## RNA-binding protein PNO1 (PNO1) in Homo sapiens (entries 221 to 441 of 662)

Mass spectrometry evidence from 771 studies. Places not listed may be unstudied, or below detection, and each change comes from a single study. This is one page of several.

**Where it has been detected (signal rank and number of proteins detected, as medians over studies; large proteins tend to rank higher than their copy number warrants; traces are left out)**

  SIG-M5 cells  rank 2500 of 5800 (1 study)
  iPS cells  rank 2000 of 3800 (4 studies, 1800 to 2400)
  U-87 MG cells  rank 2800 of 7400 (3 studies, 1900 to 3400)
  lung adenocarcinoma cells  rank 2800 of 7100 (2 studies, 1700 to 3900)
  HepAD38 cells  rank 2200 of 4400 (1 study)
  Caco-2 cells  rank 2400 of 5200 (5 studies, 700 to 4000)
  VCaP cells  rank 2600 of 6300 (2 studies, 2100 to 3200)
  JHOC-5 cells  rank 2800 of 6900 (2 studies, 2000 to 3500)
  DLD-1 cells  rank 2100 of 3800 (9 studies, middle half 2000 to 2300)
  THP-1 macrophages (Homo sapiens with Vaccinia virus)  rank 2900 of 7200 (1 study)
  Caco-2 cells (Homo sapiens with Severe acute respiratory syndrome coronavirus 2)  rank 2400 of 5100 (4 studies, 2300 to 3500)
  NB4 cells  rank 2600 of 6000 (1 study)
  TEX cells  rank 2800 of 6800 (1 study)
  ABC-1 cells  rank 2000 of 3300 (1 study)
  LM3 cells  rank 2500 of 5300 (1 study)
  enteroids  rank 2700 of 6300 (1 study)
  Caki-1 cells  rank 2000 of 3400 (1 study)
  Ewing sarcoma xenograft tumors (Homo sapiens with Mus musculus)  rank 2500 of 5600 (1 study)
  A-498 cells  rank 2500 of 5300 (2 studies, 2300 to 2700)
  C-28/I2 cells  rank 2100 of 3800 (1 study)
  LNCaP cells  rank 2700 of 6300 (5 studies, 2400 to 3500)
  iPSC-derived endothelial cells  rank 2800 of 6700 (1 study)
  lung microvascular endothelial cells  rank 2300 of 4600 (1 study)
  Ishikawa cells  rank 2800 of 6800 (1 study)
  germinal vesicle oocytes  rank 2700 of 6000 (1 study)
  MM.1S cells  rank 2600 of 5900 (7 studies, 1300 to 3900)
  HFFF-TERT fibroblasts (Homo sapiens with human cytomegalovirus)  rank 2900 of 7300 (1 study)
  CD4+ CAR-T cells  rank 2500 of 5100 (1 study)
  PLB-985 cells  rank 2700 of 5900 (1 study)
  ACHN cells  rank 2000 of 3400 (1 study)
  cultured breast cell line  rank 2900 of 6900 (1 study)
  T24 cells  rank 2800 of 6400 (2 studies, 1900 to 3600)
  Panc 10.05 cells  rank 2600 of 5500 (1 study)
  OCI-AML2 cells  rank 2500 of 5200 (2 studies, 2200 to 2900)
  SF188 cells  rank 1800 of 2800 (1 study)
  HCCLM3 cells  rank 2700 of 5800 (1 study)
  MV4-11 cells  rank 2800 of 6300 (6 studies, 2100 to 4200)
  CHLA-266 cells  rank 1800 of 2700 (1 study)
  WM239A cells  rank 3000 of 7200 (1 study)
  HaCaT cells  rank 3200 of 8400 (3 studies, 2200 to 4000)
  OCI-AML3 cells  rank 2300 of 4300 (3 studies, 1400 to 3000)
  iPSC-derived midbrain progenitor cells  rank 2900 of 6700 (1 study)
  Patu-T cells  rank 1900 of 2800 (1 study)
  Hep3B2.1-7 cells  rank 2900 of 6600 (1 study)
  143B cells  rank 2400 of 4500 (1 study)
  cholangiocytes  rank 3100 of 7500 (1 study)
  KBM-7 cells  rank 3100 of 7500 (1 study)
  HK-2 cells (Homo sapiens with Severe acute respiratory syndrome coronavirus 2)  rank 2400 of 4300 (1 study)
  stem cell-derived cerebral organoids  rank 2700 of 5600 (1 study)
  A431/CCKBR cells  rank 2200 of 3500 (1 study)
  HPAF-II cells  rank 2500 of 4900 (1 study)
  DU145 cells  rank 2900 of 6200 (2 studies, 2600 to 3100)
  SaOS-2 cells  rank 2700 of 5400 (2 studies, 2400 to 2900)
  SKM-1 cells  rank 2800 of 6000 (1 study)
  fibroblasts (Homo sapiens with human cytomegalovirus)  rank 3000 of 6600 (1 study)
  451Lu cells  rank 2300 of 4000 (1 study)
  JJN-3 cells  rank 3400 of 8400 (1 study)
  EOL-1 cells  rank 2800 of 5900 (1 study)
  22Rv1 cells  rank 2600 of 5200 (7 studies, 1900 to 4000)
  HSC-6 cells  rank 2100 of 3200 (1 study)
  SK-N-BE(2) cells  rank 2700 of 5600 (1 study)
  articular chondrocytes  rank 3100 of 7200 (1 study)
  aortic endothelial cells  rank 3400 of 8600 (1 study)
  pericytes  rank 3000 of 6500 (1 study)
  umbilical vein endothelial cells  rank 2900 of 6200 (2 studies, 2200 to 3600)
  1BR3-hTERT cells  rank 3200 of 7400 (1 study)
  SNU-C5 cells (Homo sapiens with Escherichia coli)  rank 3600 of 9100 (1 study)
  LS174T cells  rank 2600 of 4700 (2 studies, 2200 to 3000)
  trophoblast stem cells  rank 2700 of 5200 (2 studies)
  ECRF24 cells  rank 2200 of 3300 (1 study)
  breast  rank 2900 of 5900 (1 study)
  HUVEC  rank 3300 of 7500 (4 studies, 2400 to 3700)
  N/TERT keratinocytes  rank 2600 of 4700 (1 study)
  HFFF-TERT fibroblasts (Homo sapiens with Vaccinia virus)  rank 3100 of 6900 (2 studies, 3100 to 3200)
  NALM-6 cells  rank 3400 of 8100 (1 study)
  H4 neuroglioma cells  rank 2200 of 3500 (1 study)
  OCI-AML5 cells  rank 2900 of 5900 (1 study)
  hTERT RPE-1 cells  rank 3400 of 7800 (2 studies, 2700 to 4000)
  BJ-5ta cells  rank 3100 of 6400 (1 study)
  NCI-H929 cells  rank 3500 of 8500 (1 study)
  intermediate monocytes  rank 2400 of 4100 (1 study)
  endothelial colony forming cells  rank 3500 of 8300 (1 study)
  ML-2 cells  rank 2900 of 5800 (1 study)
  ovarian clear cell carcinoma cells  rank 3000 of 6100 (1 study)
  brain endothelial cells  rank 3500 of 8500 (1 study)
  IGROV1 cells  rank 2800 of 5200 (1 study)
  MCF7-TR cells  rank 2200 of 3100 (1 study)
  NCI-H1568 cells  rank 3300 of 7200 (1 study)
  HFFF-TERT fibroblasts  rank 3200 of 6900 (2 studies, 3100 to 3400)
  thoracic aorta  rank 3200 of 6800 (1 study)
  PNT1A cells  rank 2900 of 5300 (1 study)
  KG-1 cells  rank 3000 of 6000 (1 study)
  pericytes (Homo sapiens with Human immunodeficiency virus 1 with Severe acute respiratory syndrome coronavirus 2)  rank 3200 of 6500 (1 study)
  NCI-H660 cells  rank 3800 of 9500 (1 study)
  lung  rank 3900 of 9800 (2 studies, 3500 to 4300)
  Caki-2 cells  rank 2300 of 3300 (1 study)
  OKF6/TERT1 cells  rank 2500 of 4100 (1 study)
  SNU-C5 cells  rank 3500 of 8000 (1 study)
  KG-1a cells  rank 3100 of 6000 (1 study)
  glioblastoma cells  rank 3400 of 7200 (1 study)
  neuroblastoma cells  rank 2500 of 3800 (1 study)
  LM2 cells  rank 3400 of 7400 (1 study)
  pancreatic tumor  rank 3600 of 8200 (2 studies, 2100 to 5100)
  bone marrow plasma cells  rank 2800 of 4900 (2 studies, 2300 to 3300)
  OVCAR-8 cells  rank 3200 of 6300 (2 studies, 2800 to 3500)
  EGI-1 cells  rank 3000 of 5800 (1 study)
  OMM2.3 cells  rank 2300 of 3300 (1 study)
  limbal epithelial stem cells  rank 2600 of 4100 (1 study)
  SK-HEP-1 cells  rank 2400 of 3600 (1 study)
  ARPE-19 cells  rank 3700 of 8300 (1 study)
  valve interstitial cells  rank 3500 of 7600 (1 study)
  glioblastoma stem cells  rank 2400 of 3400 (1 study)
  RPTEC/TERT1 cells  rank 2600 of 4000 (1 study)
  UT-7 cells  rank 3100 of 5900 (1 study)
  acute myeloid leukemia cells  rank 2700 of 4300 (1 study)
  AGS cells  rank 2900 of 5300 (3 studies, 2500 to 3200)
  HPAC cells  rank 3200 of 6100 (1 study)
  COR-L24 cells  rank 3800 of 8500 (1 study)
  HSMM-C3 cells  rank 2600 of 4100 (1 study)
  QH cells  rank 2400 of 3500 (1 study)
  endothelial cells  rank 2700 of 4300 (1 study)
  skin  rank 3000 of 5200 (1 study)
  Mono-Mac-6 cells  rank 3200 of 6000 (1 study)
  Capan-2 cells  rank 2900 of 4900 (1 study)
  dermal microvascular endothelial cells  rank 3400 of 6700 (2 studies, 2400 to 4400)
  THP-1 macrophages  rank 3000 of 5200 (4 studies, 2700 to 3700)
  colorectal cancer organoids  rank 3300 of 6300 (2 studies, 2700 to 3900)
  HFF-1 cells (Homo sapiens with Human betaherpesvirus 5)  rank 3000 of 5100 (1 study)
  SW1990 cells  rank 3500 of 7000 (1 study)
  dermal fibroblasts  rank 3400 of 6400 (3 studies, 3000 to 4000)
  metastatic pancreatic ductal adenocarcinoma tumor  rank 3500 of 7000 (1 study)
  NIH:OVCAR-3 cells  rank 3000 of 4900 (1 study)
  AML blasts  rank 3200 of 5800 (2 studies)
  lung endothelial cells  rank 3900 of 8500 (1 study)
  cerebral organoids  rank 3300 of 6100 (4 studies, 3000 to 4400)
  peripheral blood leukemia cells  rank 3200 of 5600 (3 studies, 2900 to 3700)
  pericytes (Homo sapiens with Severe acute respiratory syndrome coronavirus 2)  rank 3400 of 6500 (1 study)
  SiHa cells (Homo sapiens with Human papillomavirus type 16)  rank 2700 of 3900 (1 study)
  keratinocytes  rank 2800 of 4300 (3 studies, 2700 to 3200)
  rectal cancer  rank 2700 of 4000 (1 study)
  liver metastasis  rank 3600 of 7000 (1 study)
  iPSC-derived cardiomyocyte differentiation culture  rank 2800 of 4400 (1 study)
  brain microvascular endothelial cells  rank 3100 of 5100 (4 studies, 1900 to 4100)
  fibroblasts (Homo sapiens with Murine respirovirus)  rank 3700 of 7300 (1 study)
  urothelial tumoroids  rank 2600 of 3800 (1 study)
  iPSC-derived neural cells  rank 3900 of 8300 (1 study)
  naive pluripotent stem cells  rank 2800 of 4300 (1 study)
  midbrain organoids  rank 3400 of 6300 (1 study)
  mammary epithelial and breast cancer cell lines  rank 2800 of 4300 (1 study)
  iPSC-derived astrocytes  rank 3600 of 6900 (3 studies, 1100 to 4500)
  AsPC-1 cells  rank 3600 of 6700 (1 study)
  primary hepatocytes  rank 3200 of 5400 (2 studies, 2900 to 3500)
  OVSAHO cells  rank 3100 of 5000 (1 study)
  kidney endothelial cells  rank 4100 of 8500 (1 study)
  PL-21 cells  rank 3400 of 5700 (1 study)
  H9 embryonic stem cells  rank 3000 of 4600 (1 study)
  HFF-1 cells  rank 3800 of 7200 (2 studies, 2700 to 4800)
  jejunal enteroids  rank 3700 of 6700 (1 study)
  medulloblastoma  rank 4100 of 8200 (1 study)
  WaGa cells (Homo sapiens with Merkel cell polyomavirus)  rank 2900 of 4200 (1 study)
  LS1034 cells  rank 4000 of 7900 (1 study)
  granulosa cells  rank 3400 of 5700 (1 study)
  naive T cells  rank 3300 of 5400 (1 study)
  tonsil  rank 3200 of 5000 (1 study)
  medulloblastoma tumor  rank 4100 of 8300 (1 study)
  MM6 cells  rank 3500 of 5900 (1 study)
  T2 cells  rank 3100 of 4700 (1 study)
  SK-OV-3 cells  rank 3200 of 4800 (3 studies, 2700 to 3300)
  iPSC-derived astrocytes (Homo sapiens with JC polyomavirus)  rank 4000 of 7600 (1 study)
  cardiac endothelial cells  rank 4200 of 8400 (1 study)
  prostate cancer organoids  rank 3900 of 7100 (1 study)
  K029A cells  rank 3700 of 6600 (1 study)
  intestinal epithelial cell monolayers  rank 3400 of 5500 (1 study)
  NCI-H292 cells  rank 3600 of 6000 (1 study)
  peripheral blood AML blasts  rank 3400 of 5500 (1 study)
  microglia  rank 3900 of 7200 (1 study)
  double-positive cells  rank 3500 of 5800 (1 study)
  KM12C cells  rank 3800 of 6800 (1 study)
  lentoid bodies  rank 4400 of 8700 (1 study)
  dermal lymphatic endothelial cells  rank 3200 of 4600 (1 study)
  HBEC3-KT cells  rank 3200 of 4600 (1 study)
  skin organoid epidermis  rank 3900 of 7100 (1 study)
  iPSC-derived cardioids  rank 3200 of 4600 (1 study)
  hepatic stellate cells  rank 3800 of 6400 (1 study)
  LGG275 astrocytoma cells  rank 3400 of 5300 (1 study)
  HFFF-TERT fibroblasts (Homo sapiens with Human betaherpesvirus 5)  rank 4200 of 7800 (1 study)
  KM12SM cells  rank 3900 of 6700 (1 study)
  cancer-associated fibroblasts  rank 3900 of 6700 (2 studies, 3200 to 4500)
  DKFZ-BT40 cells  rank 3600 of 5600 (1 study)
  ME-1 cells  rank 3600 of 5800 (1 study)
  neurons  rank 3600 of 5800 (1 study)
  colorectal tumor  rank 4300 of 8000 (2 studies, 3000 to 5600)
  ovarian tumor  rank 4400 of 8100 (2 studies, 3800 to 4900)
  liver endothelial cells  rank 4400 of 8400 (1 study)
  pancreas  rank 3900 of 6400 (3 studies, 1700 to 4400)
  RS4;11 cells  rank 3700 of 5800 (1 study)
  iPSC-derived myoblasts  rank 3700 of 5700 (1 study)
  RPE1 cells  rank 3500 of 5100 (2 studies, 3100 to 3900)
  LNCaP AI cells  rank 4000 of 6700 (1 study)
  aortic smooth muscle cells  rank 3600 of 5300 (1 study)
  blood outgrowth endothelial cells  rank 4500 of 8300 (1 study)
  astrocytes  rank 3700 of 5600 (1 study)
  EBC-1 cells  rank 4200 of 7100 (1 study)
  TT cells  rank 4400 of 8100 (1 study)
  telencephalic organoids  rank 3800 of 5900 (1 study)
  CaOV3 cells  rank 3500 of 5000 (1 study)
  choroid plexus organoids  rank 3900 of 6300 (1 study)
  pancreatic stroma  rank 3600 of 5300 (1 study)
  liver  rank 4000 of 6300 (2 studies, 3000 to 4900)
  MRC-5 cells (Homo sapiens with Simian adenovirus Y25 with Severe acute respiratory syndrome coronavirus 2)  rank 3900 of 5900 (1 study)
  DKFZ-BT66 cells  rank 3800 of 5700 (1 study)
  kidney tubular epithelial cells  rank 4800 of 9200 (1 study)
  hESC-derived organoids  rank 4300 of 7200 (1 study)
  breast tumor  rank 4200 of 6700 (1 study)
  SET-2 cells  rank 3900 of 5900 (1 study)
  head and neck squamous cell carcinoma tumor  rank 4900 of 9200 (1 study)
  pancreatic neuroendocrine neoplasm  rank 4300 of 7000 (1 study)
  astrocytes (Homo sapiens with Human immunodeficiency virus 1 with Severe acute respiratory syndrome coronavirus 2)  rank 3800 of 5600 (1 study)
  CD34+ hematopoietic stem/progenitor cells  rank 4300 of 7000 (1 study)
  memory T cells  rank 3900 of 5500 (1 study)
  differentiated neural progenitor cells  rank 4000 of 5900 (1 study)